== Protein composition of decellularized pig skin extracellular matrix hydrogel ==

Pig skin was decellularized, meaning its cells were stripped away with detergents and washes, and the remaining extracellular matrix was digested and made into a hydrogel. It served as a non-gastrointestinal comparison in a study testing whether gut-derived matrix hydrogels can replace Matrigel, a mouse tumour basement-membrane extract, for growing stomach and intestinal organoids. The hydrogel was analysed by label-free mass spectrometry.

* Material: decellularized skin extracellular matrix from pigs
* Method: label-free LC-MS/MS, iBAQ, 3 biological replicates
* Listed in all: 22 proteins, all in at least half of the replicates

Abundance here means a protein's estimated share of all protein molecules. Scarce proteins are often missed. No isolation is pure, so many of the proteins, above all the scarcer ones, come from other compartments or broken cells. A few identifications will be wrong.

Id	Name	Share (%)
COL1A1	Uncharacterized protein	31
DCN	Decorin	18
P62802	Histone H4	15
COL1A2	Uncharacterized protein	9.5
COL6A2	Collagen type VI alpha 2 chain	8.3
H3-3A	Histone H3.3	5.6
DPT	Dermatopontin	5.6
LOX	Protein-lysine 6-oxidase	1.2
COL3A1	Uncharacterized protein	0.43
VIM	Vimentin	0.33
ALB	Albumin	0.17
COL5A2	Uncharacterized protein	0.13
NPNT	Uncharacterized protein	0.11
TLN1	Talin-1	0.11
OLFML1	Uncharacterized protein	0.11
VCAN	Versican	0.1
A0A287B9X9	Ig-like domain-containing protein	0.077
NID2	Uncharacterized protein	0.072
A0A287BAB3	Ig-like domain-containing protein	0.068
COL4A2	Uncharacterized protein	0.024
HSPA8	Uncharacterized protein	0.014
RAB10	Uncharacterized protein	0.011

Type I collagen chains, decorin and dermatopontin, typical of the dermal matrix, lead the list. Histones H4 and H3.3 rank highly, a sign of residual nuclear material that survived decellularization.